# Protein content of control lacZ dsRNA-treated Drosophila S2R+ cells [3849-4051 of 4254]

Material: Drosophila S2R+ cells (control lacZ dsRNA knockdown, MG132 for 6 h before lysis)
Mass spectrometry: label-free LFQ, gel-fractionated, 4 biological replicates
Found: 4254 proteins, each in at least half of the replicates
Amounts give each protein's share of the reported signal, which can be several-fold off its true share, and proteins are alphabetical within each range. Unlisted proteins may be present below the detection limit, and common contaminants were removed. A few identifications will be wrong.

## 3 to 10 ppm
AC (GH08173p)
Ak1 (Adenylate kinase 1)
Apf (Diadenosine tetraphosphate hydrolase)
Atg13 (Autophagy-related protein 13 homolog)
Atg4b (Autophagy-related 4b)
bbx (Bobby sox)
BcDNA:RH42907 (MIP21654p)
BEST:LD29336 (CG8326-PA)
Blos4 (Biogenesis of lysosome-related organelles complex 1 subunit 4)
bonsai (Small ribosomal subunit protein uS15m)
Ccm3 (Cerebral cavernous malformation 3 ortholog)
CG10737-RC (Uncharacterized protein, isoform W)
CG1172 (CG1172, isoform A)
CG1358-RB (CG1358, isoform A)
CG15743 (Putative inositol monophosphatase 3)
CG1622-RA (CG1622, isoform A)
CG1764 (CG1764, isoform A)
CG2225 (CG2225, isoform F)
CG2924 (CG2924, isoform A)
CG31601 (Uncharacterized protein, isoform B)
CG33298 (Phospholipid-transporting ATPase)
CG3857 (Protein SMG9)
CG42795 (TBC1 domain family member 30)
CG4392 (Short Calcium-binding mitochondrial carrier, isoform D)
CG44251 (Uncharacterized protein, isoform B)
CG6700 (CG6700, isoform A)
CG8735 (CG8735, isoform A)
Clp (Cleavage and polyadenylation specificity factor subunit 4)
CrebB (Cyclic AMP response element-binding protein B)
CtsB1 (Cathepsin B1, isoform A)
cype (Cyclope, isoform A)
Ddrgk1 (DDRGK domain-containing protein 1)
Dmac2 (Distal membrane arm assembly component 2)
DMAP1 (DNA methyltransferase 1-associated protein 1)
Dmel\CG10979 (LD10772p)
Dmel\CG11158 (RH22417p)
Dmel\CG11436 (LD19190p)
Dmel\CG11586 (LD44732p)
Dmel\CG11710 (AT04454p)
Dmel\CG13893 (RE68566p)
Dmel\CG14641 (Pre-mRNA-splicing factor RBM22)
Dmel\CG18081 (Zinc finger protein 706)
Dmel\CG32536 (LD05272p)
Dmel\CG3589 (Peroxisomal leader peptide-processing protease)
Dmel\CG3894 (Neuralized-like protein 2)
Dmel\CG42245 (GEO02494p1)
Dmel\CG7168 (LD28404p)
Dmel\CG7369 (FI23912p1)
Dmel\CG9123 (FI12409p)
Dmel\CG9799 (LD47749p)
Dnaaf5 (Dynein axonemal assembly factor 5)
Dp (Transcription factor Dp)
EG:152A3.3 (CG3630, isoform B)
EG:171E4.4 (GEO08311p1)
Fem-1 (Protein fem-1 homolog B)
Fibp (Fibp, isoform B)
FIG4 (FIG4 phosphoinositide 5-phosphatase)
Fur1 (Furin-like protease 1, isoform 1-CRR)
Galt (Probable galactose-1-phosphate uridylyltransferase)
gzl (E3 ubiquitin-protein ligase Godzilla)
Hacd1 (Very-long-chain (3R)-3-hydroxyacyl-CoA dehydratase)
Hdac3 (Histone deacetylase)
Hsp70Bbb/Hsp70Bb/Hsp70Bc/… (Major heat shock 70 kDa protein Bbb)
inc (Insomniac, isoform B)
Itpr (Inositol 1,4,5-trisphosphate receptor)
jub (LIM domain-containing protein jub)
ksr (AT08303p)
LamC (Lamin-C)
LIMK1 (LIM domain kinase 1)
Lsm11 (FI05704p)
MAGE (MAGE)
mars (Guanylate kinase-associated protein mars)
MED21 (Mediator of RNA polymerase II transcription subunit 21)
mei-P26 (Protein meiotic P26)
MICAL-like (LD45758p)
Mis12 (Mis12)
Mnat9 (Alpha/beta-tubulin-N-acetyltransferase 9)
Mocs2A (Molybdopterin synthase sulfur carrier subunit)
mRpL45 (Large ribosomal subunit protein mL45)
mRpL9 (Large ribosomal subunit protein bL9m)
mRpS23 (Mitochondrial ribosomal protein S23)
msb1l (LD32040p)
ND-20 (Probable NADH dehydrogenase [ubiquinone] iron-sulfur protein 7, mitochondrial)
ND-B15 (NADH dehydrogenase (Ubiquinone) B15 subunit)
Orc4 (Origin recognition complex subunit 4)
orion (LD24308p)
PhKgamma (Phosphorylase kinase gamma, isoform F)
Polr2M (RNA polymerase II subunit M)
rdgB (Protein retinal degeneration B)
rswl (Mitochondrial ribonuclease P protein 1 homolog)
Sf3a2 (Splicing factor 3A subunit 2)
Sf3b6 (Splicing factor 3B subunit 6)
sicily (NADH dehydrogenase (ubiquinone) complex I, assembly factor 6 homolog)
siz (Loner ISO3)
sktl (Phosphatidylinositol 4-phosphate 5-kinase type-1 sktl)
sky (GTPase-activating protein skywalker)
Slc45-1 (LP09277p)
Spn (Spinophilin, isoform F)
Ssdp (Sequence-specific single-stranded DNA-binding protein, isoform A)
ssh (Protein phosphatase Slingshot)
ste14 (Protein-S-isoprenylcysteine O-methyltransferase)
Steep1 (STING ER exit protein)
Syf2 (Pre-mRNA-splicing factor Syf2)
Syx17 (GH06387p)
Tbp (TATA-box-binding protein)
tgo (Aryl hydrocarbon receptor nuclear translocator homolog)
thoc7 (THO complex protein 7)
Tim17b (Tim17b, isoform A)
Tpc1 (Mitochondrial thiamine pyrophosphate carrier)
tra2 (Transformer-2 sex-determining protein)
Tsp42Ee (Tetraspanin)
U3-55K (LD17611p)
Uvrag (UV radiation resistance-associated gene protein)
Vrp1 (GH25793p)
Ythdf (YTH domain-containing family protein)

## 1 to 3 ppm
Afti (Aftiphilin, isoform B)
Ama (Protein amalgam)
anon-35Fc (BOS complex subunit TMEM147)
Arglu1 (Arginine and glutamate-rich protein 1)
Arl6IP1 (ADP-ribosylation factor-like protein 6-interacting protein 1)
BcDNA:GH03108 (DnaJ homolog subfamily C member 21)
Best1 (Bestrophin 1)
Brms1 (BRMS1 ortholog)
CanB2/CanB (Calcineurin subunit B type 2)
CG12112-RA (Uncharacterized protein, isoform B)
CG13364 (Translation machinery-associated protein 7 homolog)
CG13390 (Mitochondrial ribosome-associated GTPase 2)
CG14304-RB (MIP13644p)
CG15814 (Uncharacterized protein, isoform D)
CG17807 (Fe2OG dioxygenase domain-containing protein)
CG2162-RB (CG2162, isoform A)
CG33090 (Non-lysosomal glucosylceramidase)
CG34039-RA (IP19808p)
CG3797 (CG3797, isoform A)
CG3860 (Oxysterol-binding protein)
CG4908 (CG4908, isoform A)
CG5292 (CG5292, isoform A)
CG5516 (CG5516, isoform A)
CG5880-RA (Palmitoyltransferase)
CG6650 (CG6650, isoform A)
CG6695 (CG6695, isoform B)
CG7824-RC (CG7824, isoform A)
CG8668 (CG8668, isoform A)
CG9147 (CG9147, isoform A)
CG9795-RD (CG9795, isoform F)
ck (Myosin-VIIa)
COX7A (Cytochrome c oxidase subunit 7A, mitochondrial)
Cwc25 (Cwc25)
CYLD (Cylindromatosis ortholog, isoform B)
D12 (D12)
dbr (BcDNA.LD26519)
Dmel\CG11307 (LD14019p)
Dmel\CG12012 (Membrane protein BRI3)
Dmel\CG15525 (MIP04834p)
Dmel\CG16812 (LD36945p)
Dmel\CG6985 (LD15939p)
Dmel\CG9945 (DDB1- and CUL4-associated factor 11 homolog)
Dpm3 (Dolichol-phosphate mannosyltransferase subunit 3)
DUBAI (Deubiquitinating apoptotic inhibitor, isoform A)
dup (Double parked, isoform A)
ebd1 (Earthbound 1)
GatA (Glutamyl-tRNA(Gln) amidotransferase subunit A, mitochondrial)
Gcn5 (histone acetyltransferase)
GEFmeso (FI17866p1)
Gpkow (FI23980p1)
Gs2 (Glutamine synthetase 2 cytoplasmic)
hep (Dual specificity mitogen-activated protein kinase kinase hemipterous)
Hsc20 (Heat shock protein cognate 20)
Ibf1 (Insulator binding factor 1, isoform B)
Idgf2 (Chitinase-like protein Idgf2)
loj (LD30746p)
Lpt (Lost PHDs of trr, isoform B)
lsn (Vacuolar-sorting protein SNF8)
mei-38 (FI07204p)
MFS16 (Major facilitator superfamily transporter 16, isoform A)
mRpL1 (Large ribosomal subunit protein uL1m)
mRpL28 (Large ribosomal subunit protein bL28m)
Mst85C (Mst85C, isoform A)
Ncoa6 (Nuclear receptor coactivator 6, isoform C)
pasha (Partner of drosha, isoform B)
Pex23 (Tectonin beta-propeller repeat-containing protein)
PQBP1 (LD40504p)
prg (Zinc finger protein piragua)
Prp18 (Pre-mRNA-splicing factor 18)
raskol (Ras GTPase-activating protein raskol)
RIOK1 (Serine/threonine-protein kinase RIO1)
roq (RING-type E3 ubiquitin transferase)
Scm (Polycomb protein Scm)
Sin (Sex-lethal interactor, isoform C)
spd-2 (BcDNA.LD24702)
Ssl1 (General transcription factor IIH subunit)
stau (Maternal effect protein staufen)
sub (Kinesin-like protein subito)
Sug (Sugar baby, isoform C)
Syx13 (LD27581p)
Tim10 (Mitochondrial import inner membrane translocase subunit Tim10)
Tmep (SD03655p)
Trf2 (TATA box-binding protein-like 1)
Ttc19 (Tetratricopeptide repeat protein 19 homolog, mitochondrial)
uri (Unconventional prefoldin RPB5 interactor-like protein)
Vha68-1 (V-type proton ATPase catalytic subunit A isoform 1)
Wdr24 (GATOR2 complex protein Wdr24)
xit (Probable dolichyl pyrophosphate Glc1Man9GlcNAc2 alpha-1,3-glucosyltransferase)